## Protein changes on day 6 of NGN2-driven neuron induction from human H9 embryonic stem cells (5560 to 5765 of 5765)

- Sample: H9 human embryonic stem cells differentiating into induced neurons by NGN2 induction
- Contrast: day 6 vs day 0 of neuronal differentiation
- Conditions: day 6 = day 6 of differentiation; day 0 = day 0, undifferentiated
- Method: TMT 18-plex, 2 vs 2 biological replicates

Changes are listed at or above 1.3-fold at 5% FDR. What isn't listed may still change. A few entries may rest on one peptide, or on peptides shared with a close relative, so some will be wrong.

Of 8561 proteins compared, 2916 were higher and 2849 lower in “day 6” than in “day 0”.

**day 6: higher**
- POLR2M [P0CAP2]  1.3x, 2/2 agree
- MARK1 [Q9P0L2]  1.3x, 2/2 agree
- BCHE [P06276]  1.3x, 2/2 agree
- MLST8 [Q9BVC4]  1.3x, 2/2 agree
- BORCS8 [Q96FH0]  1.3x, 2/2 agree
- RNF121 [Q9H920]  1.3x, 2/2 agree
- NPTXR [O95502]  1.3x, 2/2 agree
- CFAP36 [Q96G28]  1.3x, 2/2 agree
- FAM120A [Q9NZB2]  1.3x, 2/2 agree
- UBR1 [Q8IWV7]  1.3x, 2/2 agree
- TTBK1 [Q5TCY1]  1.3x, 2/2 agree
- GPC6 [Q9Y625]  1.3x, 2/2 agree
- ZNF207 [O43670]  1.3x, 2/2 agree
- PPARD [Q03181]  1.3x, 2/2 agree
- CD276 [Q5ZPR3]  1.3x, 2/2 agree
- CALCOCO1 [Q9P1Z2]  1.3x, 2/2 agree
- SARS1 [P49591]  1.3x, 2/2 agree
- NUDT3 [O95989]  1.3x, 2/2 agree
- GLUD2 [P49448]  1.3x, 2/2 agree
- RC3H2 [Q9HBD1]  1.3x, 2/2 agree
- PARD3 [Q8TEW0]  1.3x, 2/2 agree
- POMK [Q9H5K3]  1.3x, 2/2 agree
- GNAI1 [P63096]  1.3x, 2/2 agree
- AKT2 [P31751]  1.3x, 2/2 agree
- TRAPPC6B [Q86SZ2]  1.3x, 2/2 agree
- NDUFV3 [P56181]  1.3x, 2/2 agree
- ARHGEF6 [Q15052]  1.3x, 2/2 agree
- BBX [Q8WY36]  1.3x, 2/2 agree
- RNASET2 [O00584]  1.3x, 2/2 agree
- GCAT [O75600]  1.3x, 2/2 agree
- LZTFL1 [Q9NQ48]  1.3x, 2/2 agree
- UACA [Q9BZF9]  1.3x, 2/2 agree
- CACHD1 [Q5VU97]  1.3x, 2/2 agree
- IMMP1L [Q96LU5]  1.3x, 2/2 agree
- EFR3A [Q14156]  1.3x, 2/2 agree
- EPN2 [O95208]  1.3x, 2/2 agree
- C6orf89 [Q6UWU4]  1.3x, 2/2 agree
- ARFGEF2 [Q9Y6D5]  1.3x, 2/2 agree
- TPI1 [P60174]  1.3x, 2/2 agree
- POLR1F [Q3B726]  1.3x, 2/2 agree
- TRAF6 [Q9Y4K3]  1.3x, 2/2 agree
- MAPRE1 [Q15691]  1.3x, 2/2 agree
- PHYHIP [Q92561]  1.3x, 2/2 agree
- PKN2 [Q16513]  1.3x, 2/2 agree
- RBBP5 [Q15291]  1.3x, 2/2 agree
- WASHC5 [Q12768]  1.3x, 2/2 agree
- C12orf57 [Q99622]  1.3x, 2/2 agree
- AKAP10 [O43572]  1.3x, 2/2 agree
- SPPL2A [Q8TCT8]  1.3x, 2/2 agree
- NSMCE3 [Q96MG7]  1.3x, 2/2 agree
- NEDD4L [Q96PU5]  1.3x, 2/2 agree
- GCA [P28676]  1.3x, 2/2 agree
- ATG2B [Q96BY7]  1.3x, 2/2 agree
- RNGTT [O60942]  1.3x, 2/2 agree
- REPS1 [Q96D71]  1.3x, 2/2 agree
- SLC35A4 [L0R6Q1]  1.3x, 2/2 agree
- MEST [Q5EB52]  1.3x, 2/2 agree
- SELENBP1 [Q13228]  1.3x, 2/2 agree
- PFKFB3 [Q16875]  1.3x, 2/2 agree
- RNASEH2C [Q8TDP1]  1.3x, 2/2 agree
- LRIG3 [Q6UXM1]  1.3x, 2/2 agree
- TIMM17B [O60830]  1.3x, 2/2 agree
- JUND [P17535]  1.3x, 2/2 agree
- MYDGF [Q969H8]  1.3x, 2/2 agree
- AP4M1 [O00189]  1.3x, 2/2 agree
- SUGP2 [Q8IX01]  1.3x, 2/2 agree
- PPP6C [O00743]  1.3x, 2/2 agree
- CDK5RAP2 [Q96SN8]  1.3x, 2/2 agree
- SMCR8 [Q8TEV9]  1.3x, 2/2 agree
- AP2S1 [P53680]  1.3x, 2/2 agree
- DYNC1LI2 [O43237]  1.3x, 2/2 agree
- NUBP1 [P53384]  1.3x, 2/2 agree
- CILP2 [Q8IUL8]  1.3x, 2/2 agree
- SLC23A2 [Q9UGH3]  1.3x, 2/2 agree
- FNTB [P49356]  1.3x, 2/2 agree
- BLTP3A [Q6BDS2]  1.3x, 2/2 agree
- ARL8A [Q96BM9]  1.3x, 2/2 agree
- MROH1 [Q8NDA8]  1.3x, 2/2 agree
- NUDT14 [O95848]  1.3x, 2/2 agree
- TUBGCP2 [Q9BSJ2]  1.3x, 2/2 agree
- UBR7 [Q8N806]  1.3x, 2/2 agree
- DXO [O77932]  1.3x, 2/2 agree
- NAB2 [Q15742]  1.3x, 2/2 agree
- IFT140 [Q96RY7]  1.3x, 2/2 agree
- ATP5F1C [P36542]  1.3x, 2/2 agree
- WDR81 [Q562E7]  1.3x, 2/2 agree
- RWDD2A [Q9UIY3]  1.3x, 2/2 agree
- ZNF3 [P17036]  1.3x, 2/2 agree
- ATXN1L [P0C7T5]  1.3x, 2/2 agree
- MTCH2 [Q9Y6C9]  1.3x, 2/2 agree
- UBE3A [Q05086]  1.3x, 2/2 agree
- GNPAT [O15228]  1.3x, 2/2 agree
- ABI2 [Q9NYB9]  1.3x, 2/2 agree
- MGST3 [O14880]  1.3x, 2/2 agree
- SCYL3 [Q8IZE3]  1.3x, 2/2 agree
- STRIP1 [Q5VSL9]  1.3x, 2/2 agree
- CCNQ [Q8N1B3]  1.3x, 2/2 agree
- IFFO2 [Q5TF58]  1.3x, 2/2 agree
- FRY [Q5TBA9]  1.3x, 2/2 agree
- TUBA1A [Q71U36]  1.3x, 2/2 agree
- MAP3K3 [Q99759]  1.3x, 2/2 agree
- KIF5A [Q12840]  1.3x, 2/2 agree
- IMMT [Q16891]  1.3x, 2/2 agree
- GSTO1 [P78417]  1.3x, 2/2 agree
- ACP1 [P24666]  1.3x, 2/2 agree
- TRUB1 [Q8WWH5]  1.3x, 2/2 agree
- LIPE [Q05469]  1.3x, 2/2 agree
- DIP2B [Q9P265]  1.3x, 2/2 agree
- H1-2 [P16403]  1.3x, 2/2 agree
- DOCK5 [Q9H7D0]  1.3x, 2/2 agree
- NCAPH2 [Q6IBW4]  1.3x, 2/2 agree
- TAF9B [Q9HBM6]  1.3x, 2/2 agree
- CLPP [Q16740]  1.3x, 2/2 agree
- ZCCHC14 [A0A590UJW6]  1.3x, 2/2 agree
- RAD50 [Q92878]  1.3x, 2/2 agree
- ALG3 [Q92685]  1.3x, 2/2 agree
- SLC35B2 [Q8TB61]  1.3x, 2/2 agree
- PPM1A [P35813]  1.3x, 2/2 agree
- DTX3 [Q8N9I9]  1.3x, 2/2 agree
- LAP3 [P28838]  1.3x, 2/2 agree
- BROX [Q5VW32]  1.3x, 2/2 agree
- ATXN7L3B [Q96GX2]  1.3x, 2/2 agree
- TP53BP2 [Q13625]  1.3x, 2/2 agree
- KIF13A [Q9H1H9]  1.3x, 2/2 agree
- DTD1 [Q8TEA8]  1.3x, 2/2 agree
- HSF1 [Q00613]  1.3x, 2/2 agree
- MANBA [O00462]  1.3x, 2/2 agree
- HNRNPA0 [Q13151]  1.3x, 2/2 agree
- RIMS3 [Q9UJD0]  1.3x, 2/2 agree
- TAF6L [Q9Y6J9]  1.3x, 2/2 agree
- UQCR10 [Q9UDW1]  1.3x, 2/2 agree
- GPATCH2L [Q9NWQ4]  1.3x, 2/2 agree
- RING1 [Q06587]  1.3x, 2/2 agree
- RAC2 [P15153]  1.3x, 2/2 agree
- GGNBP2 [Q9H3C7]  1.3x, 2/2 agree
- FUNDC1 [Q8IVP5]  1.3x, 2/2 agree
- MAGOHB [Q96A72]  1.3x, 2/2 agree

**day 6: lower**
- YES1 [P07947]  1.3x, 2/2 agree
- PET117 [Q6UWS5]  1.3x, 2/2 agree
- LGALSL [Q3ZCW2]  1.3x, 2/2 agree
- UBAP2L [Q14157]  1.3x, 2/2 agree
- ERGIC3 [Q9Y282]  1.3x, 2/2 agree
- COL22A1 [Q8NFW1]  1.3x, 2/2 agree
- PTCD2 [Q8WV60]  1.3x, 2/2 agree
- CDIPT [O14735]  1.3x, 2/2 agree
- HM13 [Q8TCT9]  1.3x, 2/2 agree
- ZNG1B [Q8IUF1]  1.3x, 2/2 agree
- SRI [P30626]  1.3x, 2/2 agree
- BRD9 [Q9H8M2]  1.3x, 2/2 agree
- GPS2 [Q13227]  1.3x, 2/2 agree
- ARL14EP [Q8N8R7]  1.3x, 2/2 agree
- SNRPA1 [P09661]  1.3x, 2/2 agree
- CPM [P14384]  1.3x, 2/2 agree
- PGD [P52209]  1.3x, 2/2 agree
- SSR4 [P51571]  1.3x, 2/2 agree
- RAVER1 [Q8IY67]  1.3x, 2/2 agree
- TRAF5 [O00463]  1.3x, 2/2 agree
- U2AF2 [P26368]  1.3x, 2/2 agree
- GTPBP1 [O00178]  1.3x, 2/2 agree
- KIF13B [Q9NQT8]  1.3x, 2/2 agree
- STK33 [Q9BYT3]  1.3x, 2/2 agree
- CEP95 [Q96GE4]  1.3x, 2/2 agree
- DESI1 [Q6ICB0]  1.3x, 2/2 agree
- NUP50 [Q9UKX7]  1.3x, 2/2 agree
- SETDB1 [Q15047]  1.3x, 2/2 agree
- USP1 [O94782]  1.3x, 2/2 agree
- PSMC3 [P17980]  1.3x, 2/2 agree
- ADAM17 [P78536]  1.3x, 2/2 agree
- TAOK3 [Q9H2K8]  1.3x, 2/2 agree
- CNTRL [Q7Z7A1]  1.3x, 2/2 agree
- PSMD8 [P48556]  1.3x, 2/2 agree
- TRIM65 [Q6PJ69]  1.3x, 2/2 agree
- CHD1L [Q86WJ1]  1.3x, 2/2 agree
- WDR76 [Q9H967]  1.3x, 2/2 agree
- HNRNPC [P07910]  1.3x, 2/2 agree
- TRIM32 [Q13049]  1.3x, 2/2 agree
- ANKRD11 [Q6UB99]  1.3x, 2/2 agree
- LARP4B [Q92615]  1.3x, 2/2 agree
- NFS1 [Q9Y697]  1.3x, 2/2 agree
- POLR3B [Q9NW08]  1.3x, 2/2 agree
- REEP5 [Q00765]  1.3x, 2/2 agree
- TNKS [O95271]  1.3x, 2/2 agree
- ZNF770 [Q6IQ21]  1.3x, 2/2 agree
- FBXO11 [Q86XK2]  1.3x, 2/2 agree
- CTNNB1 [P35222]  1.3x, 2/2 agree
- TMEM30A [Q9NV96]  1.3x, 2/2 agree
- PAXBP1 [Q9Y5B6]  1.3x, 2/2 agree
- FOXO4 [P98177]  1.3x, 2/2 agree
- CHST11 [Q9NPF2]  1.3x, 2/2 agree
- MARS2 [Q96GW9]  1.3x, 2/2 agree
- POLR3C [Q9BUI4]  1.3x, 2/2 agree
- CNIH4 [Q9P003]  1.3x, 2/2 agree
- FEM1A [Q9BSK4]  1.3x, 2/2 agree
- IVD [P26440]  1.3x, 2/2 agree
- BOD1 [Q96IK1]  1.3x, 2/2 agree
- UBL7 [Q96S82]  1.3x, 2/2 agree
- ACAD11 [Q709F0]  1.3x, 2/2 agree
- NDC80 [O14777]  1.3x, 2/2 agree
- TMCO6 [Q96DC7]  1.3x, 2/2 agree
- XRCC5 [P13010]  1.3x, 2/2 agree
- GOLGA5 [Q8TBA6]  1.3x, 2/2 agree
- PPAT [Q06203]  1.3x, 2/2 agree
- HGH1 [Q9BTY7]  1.3x, 2/2 agree
- TRIM8 [Q9BZR9]  1.3x, 2/2 agree
- TRAF2 [Q12933]  1.3x, 2/2 agree
- UPF3B [Q9BZI7]  1.3x, 2/2 agree